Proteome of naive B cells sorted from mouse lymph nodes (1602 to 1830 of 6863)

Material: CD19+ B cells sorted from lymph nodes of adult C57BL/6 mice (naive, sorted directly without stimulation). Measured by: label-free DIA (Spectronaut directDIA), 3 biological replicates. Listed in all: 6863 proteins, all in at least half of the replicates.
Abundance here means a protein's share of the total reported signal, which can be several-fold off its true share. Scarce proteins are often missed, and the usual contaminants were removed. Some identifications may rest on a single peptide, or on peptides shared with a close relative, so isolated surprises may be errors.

Ints1 – Integrator complex subunit 1; 63 ppm
Sh3glb1 – Endophilin-B1; 63 ppm
Nudt16l1 – Tudor-interacting repair regulator protein; 63 ppm
Rnf40 – E3 ubiquitin-protein ligase BRE1B; 63 ppm
Eps15 – Epidermal growth factor receptor substrate 15; 63 ppm
Exosc3 – Exosome complex component RRP40; 63 ppm
Gfus – GDP-L-fucose synthase; 62 ppm
Bles03 – UPF0696 protein C11orf68 homolog; 62 ppm
Cpsf7 – Cleavage and polyadenylation specificity factor subunit 7; 62 ppm
Pes1 – Pescadillo homolog; 62 ppm
Gtf3c1 – General transcription factor 3C polypeptide 1; 62 ppm
Senp7 – Sentrin-specific protease 7; 62 ppm
Dynll1 – Dynein light chain 1, cytoplasmic; 62 ppm
Lrrk2 – Leucine-rich repeat serine/threonine-protein kinase 2; 62 ppm
Zfr – Zinc finger RNA-binding protein; 62 ppm
Brix1 – Ribosome biogenesis protein BRX1 homolog; 62 ppm
Agk – Acylglycerol kinase, mitochondrial; 62 ppm
Akt1 – RAC-alpha serine/threonine-protein kinase; 62 ppm
Sms – Spermine synthase; 62 ppm
Scly – Selenocysteine lyase; 61 ppm
Sec61b – Protein transport protein Sec61 subunit beta; 61 ppm
Calm1/Calm2/Calm3 – Calmodulin-1; 61 ppm
Fubp3 – A2Far upstream element (FUSE) binding protein 3; 61 ppm
Atp13a1 – Endoplasmic reticulum transmembrane helix translocase; 61 ppm
Cdc40 – Pre-mRNA-processing factor 17; 61 ppm
Man2a1 – Alpha-mannosidase 2; 61 ppm
Pmpca – Mitochondrial-processing peptidase subunit alpha; 61 ppm
Nedd8 – Ubiquitin-like protein NEDD8; 61 ppm
Fgd3 – FYVE, RhoGEF and PH domain-containing protein 3; 61 ppm
Pacs1 – Phosphofurin acidic cluster sorting protein 1; 61 ppm
Calu – Calumenin; 61 ppm
Tecr – Very-long-chain enoyl-CoA reductase; 61 ppm
Yy1 – Transcriptional repressor protein YY1; 61 ppm
Supt4h1a – Transcription elongation factor SPT4-A; 61 ppm
Ccdc47 – PAT complex subunit CCDC47; 61 ppm
Emg1 – Ribosomal RNA small subunit methyltransferase NEP1; 61 ppm
Larp1 – La-related protein 1; 61 ppm
Zc3h4 – Zinc finger CCCH domain-containing protein 4; 61 ppm
Nup214 – Nuclear pore complex protein Nup214; 61 ppm
Psmb7 – Proteasome subunit beta type-7; 61 ppm
Psme3 – Proteasome activator complex subunit 3; 60 ppm
Itih4 – Inter alpha-trypsin inhibitor, heavy chain 4; 60 ppm
Elp3 – Elongator complex protein 3; 60 ppm
Ep400 – E1A-binding protein p400; 60 ppm
Nop2 – 28S rRNA (cytosine-C(5))-methyltransferase; 60 ppm
Lrch4 – Leucine-rich repeat and calponin homology domain-containing protein 4; 60 ppm
Nup85 – Nuclear pore complex protein Nup85; 60 ppm
Ahctf1 – Protein ELYS; 60 ppm
Ssr4 – Translocon-associated protein subunit delta; 60 ppm
Tmx1 – Thioredoxin-related transmembrane protein 1; 60 ppm
Adprs – ADP-ribosylhydrolase ARH3; 60 ppm
Abi3 – ABI gene family member 3; 60 ppm
Cbx5 – Chromobox protein homolog 5; 60 ppm
Ubxn1 – UBX domain-containing protein 1; 60 ppm
Htt – Huntingtin; 60 ppm
Tfip11 – Tuftelin-interacting protein 11; 60 ppm
Cops2 – COP9 signalosome complex subunit 2; 60 ppm
Cul1 – Cullin-1; 60 ppm
Ebp – 3-beta-hydroxysteroid-Delta(8),Delta(7)-isomerase; 60 ppm
Ly9 – T-lymphocyte surface antigen Ly-9; 60 ppm
Vps29 – Vacuolar protein sorting-associated protein 29; 60 ppm
Ppil1 – Peptidyl-prolyl cis-trans isomerase-like 1; 60 ppm
Plgrkt – Plasminogen receptor (KT); 59 ppm
Dnajc2 – DnaJ homolog subfamily C member 2; 59 ppm
Sf3b4 – Splicing factor 3B subunit 4; 59 ppm
Mat2b – Methionine adenosyltransferase 2 subunit beta; 59 ppm
Gtf2i – General transcription factor II-I; 59 ppm
Pelp1 – Proline-, glutamic acid- and leucine-rich protein 1; 59 ppm
Tpm1 – Tropomyosin alpha-1 chain; 59 ppm
Gbf1 – Golgi-specific brefeldin A-resistance guanine nucleotide exchange factor 1; 59 ppm
Blnk – B-cell linker protein; 59 ppm
Tpd52l2 – Tumor protein D54; 59 ppm
Tut1 – Speckle targeted PIP5K1A-regulated poly(A) polymerase; 59 ppm
Atl3 – Atlastin-3; 59 ppm
Picalm – Phosphatidylinositol-binding clathrin assembly protein; 59 ppm
Ifit3 – Interferon-induced protein with tetratricopeptide repeats 3; 59 ppm
Smarcb1 – SWI/SNF-related matrix-associated actin-dependent regulator of chromatin subfamily B member 1; 59 ppm
Ddi2 – Protein DDI1 homolog 2; 59 ppm
Cnot2 – CCR4-NOT transcription complex subunit 2; 58 ppm
Mef2c – Myocyte-specific enhancer factor 2C; 58 ppm
Lipe – Hormone-sensitive lipase; 58 ppm
Pld4 – 5'-3' exonuclease PLD4; 58 ppm
Arid1b – AT-rich interactive domain-containing protein 1B; 58 ppm
Abcb7 – Iron-sulfur clusters transporter ABCB7, mitochondrial; 58 ppm
Hectd1 – E3 ubiquitin-protein ligase HECTD1; 58 ppm
H3c2 – Histone H3.2; 58 ppm, seen in 2 of 3
Ssr1 – Translocon-associated protein subunit alpha; 58 ppm
Ebna1bp2 – Probable rRNA-processing protein EBP2; 58 ppm
Pik3cd – Phosphatidylinositol 4,5-bisphosphate 3-kinase catalytic subunit delta isoform; 58 ppm
Fchsd2 – F-BAR and double SH3 domains protein 2; 58 ppm
Ifi30 – Gamma-interferon-inducible lysosomal thiol reductase; 58 ppm
Bax – Apoptosis regulator BAX; 58 ppm
Stt3b – Dolichyl-diphosphooligosaccharide--protein glycosyltransferase subunit STT3B; 58 ppm
Znf706 – Zinc finger protein 706; 58 ppm
Stk17b – Serine/threonine-protein kinase 17B; 58 ppm
Skic8 – Superkiller complex protein 8; 58 ppm
Tbc1d15 – TBC1 domain family member 15; 58 ppm
Cd19 – B-lymphocyte antigen CD19; 58 ppm
Vps36 – Vacuolar protein-sorting-associated protein 36; 58 ppm
Srsf9 – Serine/arginine-rich splicing factor 9; 57 ppm
Mob4 – MOB-like protein phocein; 57 ppm
Gna13 – Guanine nucleotide-binding protein subunit alpha-13; 57 ppm
Irag2 – Inositol 1,4,5-triphosphate receptor associated 2; 57 ppm
Mapk3 – Mitogen-activated protein kinase 3; 57 ppm
Rrp1 – Ribosomal RNA processing protein 1 homolog A; 57 ppm
Surf6 – Surfeit locus protein 6; 57 ppm
Gatad2a – Transcriptional repressor p66 alpha; 57 ppm
Anxa4 – Annexin A4; 57 ppm
Isoc1 – Isochorismatase domain-containing protein 1; 57 ppm
Ppa2 – Inorganic pyrophosphatase 2, mitochondrial; 57 ppm
Tomm40 – Mitochondrial import receptor subunit TOM40 homolog; 57 ppm
Ilk – Scaffold protein ILK; 57 ppm
Rad50 – DNA repair protein RAD50; 57 ppm
Kpna1 – Importin subunit alpha-5; 57 ppm
Gnl3 – Guanine nucleotide-binding protein-like 3; 57 ppm
Rae1 – mRNA export factor; 57 ppm
Gspt1 – Eukaryotic peptide chain release factor GTP-binding subunit ERF3A; 57 ppm
Pgrmc2 – Membrane-associated progesterone receptor component 2; 57 ppm
Syne3 – Nesprin-3; 57 ppm
Prps2 – Ribose-phosphate pyrophosphokinase 2; 57 ppm
Ppil4 – Peptidyl-prolyl cis-trans isomerase-like 4; 56 ppm
Ganc – Neutral alpha-glucosidase C; 56 ppm
Polr2c – DNA-directed RNA polymerase II subunit RPB3; 56 ppm
Gpx4 – Phospholipid hydroperoxide glutathione peroxidase GPX4; 56 ppm
Tes – Testin; 56 ppm
Washc4 – WASH complex subunit 4; 56 ppm
Vps11 – Vacuolar protein sorting-associated protein 11 homolog; 56 ppm
Vps52 – Vacuolar protein sorting-associated protein 52 homolog; 56 ppm
Vps25 – Vacuolar protein-sorting-associated protein 25; 56 ppm
Decr1 – 2,4-dienoyl-CoA reductase [(3E)-enoyl-CoA-producing], mitochondrial; 56 ppm
Acsl5 – Long-chain-fatty-acid--CoA ligase 5; 56 ppm
Por – NADPH--cytochrome P450 reductase; 56 ppm
Dbt – Lipoamide acyltransferase component of branched-chain alpha-keto acid dehydrogenase complex, mitochondrial; 56 ppm
Cox5a – Cytochrome c oxidase subunit 5A, mitochondrial; 56 ppm
Nek9 – Serine/threonine-protein kinase Nek9; 56 ppm
Trim25 – E3 ubiquitin/ISG15 ligase TRIM25; 56 ppm
Ppp1r21 – Protein phosphatase 1 regulatory subunit 21; 56 ppm
Zcchc8 – Zinc finger CCHC domain-containing protein 8; 55 ppm
Dip2b – Disco-interacting protein 2 homolog B; 55 ppm
Ndufv2 – NADH dehydrogenase [ubiquinone] flavoprotein 2, mitochondrial; 55 ppm
Rtn4ip1 – NAD(P)H oxidoreductase RTN4IP1, mitochondrial; 55 ppm
Rabgef1 – Rab5 GDP/GTP exchange factor; 55 ppm
Them6 – Protein THEM6; 55 ppm
P06330 – Ig heavy chain V region AC38 205.12; 55 ppm
Smc5 – Structural maintenance of chromosomes protein 5; 55 ppm
Rrp9 – U3 small nucleolar RNA-interacting protein 2; 55 ppm
Tp53bp1 – TP53-binding protein 1; 55 ppm
Mdn1 – A2Midasin; 55 ppm
Plekho2 – Pleckstrin homology domain-containing family O member 2; 55 ppm
Itpa – Inosine triphosphate pyrophosphatase; 55 ppm
Srbd1 – S1 RNA-binding domain-containing protein 1; 55 ppm
Rgs14 – Regulator of G-protein signaling 14; 55 ppm
Etfdh – Electron transfer flavoprotein-ubiquinone oxidoreductase, mitochondrial; 55 ppm
Iws1 – Protein IWS1 homolog; 55 ppm
Ndufa12 – NADH dehydrogenase [ubiquinone] 1 alpha subcomplex subunit 12; 55 ppm
Ctr9 – RNA polymerase-associated protein CTR9 homolog; 55 ppm
Trappc8 – A0A286Trafficking protein particle complex 8; 55 ppm
Zc3h11a – Zinc finger CCCH domain-containing protein 11A; 55 ppm
Cmas – N-acylneuraminate cytidylyltransferase; 55 ppm
Ppp4r3a – Serine/threonine-protein phosphatase 4 regulatory subunit 3A; 54 ppm
Trim34a – E3 ubiquitin-protein ligase TRIM34A; 54 ppm
Csde1 – Cold shock domain-containing protein E1; 54 ppm
Ptgr3 – Prostaglandin reductase-3; 54 ppm
Osbp – Oxysterol-binding protein 1; 54 ppm
Nae1 – NEDD8-activating enzyme E1 regulatory subunit; 54 ppm
Ahcyl2 – Putative adenosylhomocysteinase 3; 54 ppm
Galk2 – N-acetylgalactosamine kinase; 54 ppm
Fkbp5 – Peptidyl-prolyl cis-trans isomerase FKBP5; 54 ppm
Ppp6r3 – Serine/threonine-protein phosphatase 6 regulatory subunit 3; 54 ppm
Bop1 – Ribosome biogenesis protein BOP1; 54 ppm
Arih1 – E3 ubiquitin-protein ligase ARIH1; 54 ppm
Ppp5c – Serine/threonine-protein phosphatase 5; 54 ppm
Ndufs8 – NADH dehydrogenase [ubiquinone] iron-sulfur protein 8, mitochondrial; 54 ppm
Dync1i2 – Cytoplasmic dynein 1 intermediate chain 2; 54 ppm
Sec16a – Protein transport protein Sec16A; 54 ppm
Slc4a1ap – E9Solute carrier family 4 (anion exchanger), member 1, adaptor protein; 53 ppm
Hsd17b4 – Peroxisomal multifunctional enzyme type 2; 53 ppm
Pcnt – Pericentrin; 53 ppm
Tmsb10 – Thymosin beta-10; 53 ppm
Efhd2 – EF-hand domain-containing protein D2; 53 ppm
Timm44 – Mitochondrial import inner membrane translocase subunit TIM44; 53 ppm
Cyp4f3 – Cytochrome P450 4F3; 53 ppm
Ybx3 – Y-box-binding protein 3; 53 ppm
Ndufs7 – NADH dehydrogenase [ubiquinone] iron-sulfur protein 7, mitochondrial; 53 ppm
Cryl1 – Lambda-crystallin homolog; 53 ppm
Rpl39 – Large ribosomal subunit protein eL39; 53 ppm
Rfx5 – DNA-binding protein Rfx5; 53 ppm
Ppp1r8 – Nuclear inhibitor of protein phosphatase 1; 53 ppm
Nit1 – Deaminated glutathione amidase; 53 ppm
Erlin2 – Erlin-2; 53 ppm
Rfc1 – Replication factor C subunit 1; 53 ppm
Eml3 – Echinoderm microtubule-associated protein-like 3; 53 ppm
Gsdmd – Gasdermin-D; 53 ppm
Smndc1 – Survival of motor neuron-related-splicing factor 30; 53 ppm
Ints7 – Integrator complex subunit 7; 53 ppm
Pdap1 – 28 kDa heat- and acid-stable phosphoprotein; 53 ppm
Mzb1 – Marginal zone B- and B1-cell-specific protein; 53 ppm
Babam2 – BRISC and BRCA1-A complex member 2; 52 ppm
Ptprcap – Protein tyrosine phosphatase receptor type C-associated protein; 52 ppm
Hspa14 – Heat shock 70 kDa protein 14; 52 ppm
Mcts1 – Malignant T-cell-amplified sequence 1; 52 ppm
Prpsap1 – Phosphoribosyl pyrophosphate synthase-associated protein 1; 52 ppm
Arhgap9 – Q8Rho GTPase activating protein 9; 52 ppm
Dnajb1 – DnaJ homolog subfamily B member 1; 52 ppm
Wdr43 – WD repeat-containing protein 43; 52 ppm
Mecr – Enoyl-[acyl-carrier-protein] reductase, mitochondrial; 52 ppm
Nt5c3a – Cytosolic 5'-nucleotidase 3A; 52 ppm
Ggct – Gamma-glutamylcyclotransferase; 52 ppm
Elob – Elongin-B; 52 ppm
Phpt1 – 14 kDa phosphohistidine phosphatase; 52 ppm
Cab39 – Calcium-binding protein 39; 52 ppm
Map1s – Microtubule-associated protein 1S; 52 ppm
Gtf2f1 – General transcription factor IIF subunit 1; 52 ppm
Rfc2 – Replication factor C subunit 2; 51 ppm
Hdgfl2 – Hepatoma-derived growth factor-related protein 2; 51 ppm
Hnrnph3 – D3Heterogeneous nuclear ribonucleoprotein H3; 51 ppm
Ttpal – Alpha-tocopherol transfer protein-like; 51 ppm
Gnas – Guanine nucleotide-binding protein G(s) subunit alpha isoforms short; 51 ppm
Txndc17 – Thioredoxin domain-containing protein 17; 51 ppm
Rprd2 – Regulation of nuclear pre-mRNA domain-containing protein 2; 51 ppm
Pik3r1 – Phosphatidylinositol 3-kinase regulatory subunit alpha; 51 ppm
Pafah1b2 – Platelet-activating factor acetylhydrolase IB subunit alpha2; 51 ppm
Rin3 – Ras and Rab interactor 3; 51 ppm
Ncoa5 – Nuclear receptor coactivator 5; 51 ppm
Lypla1 – Acyl-protein thioesterase 1; 51 ppm
Zc3h14 – Zinc finger CCCH domain-containing protein 14; 51 ppm
Ppp2r5d – Q7Serine/threonine-protein phosphatase 2A 56 kDa regulatory subunit; 51 ppm
Cdkn1b – Cyclin-dependent kinase inhibitor 1B; 51 ppm
Pik3c3 – Phosphatidylinositol 3-kinase catalytic subunit type 3; 51 ppm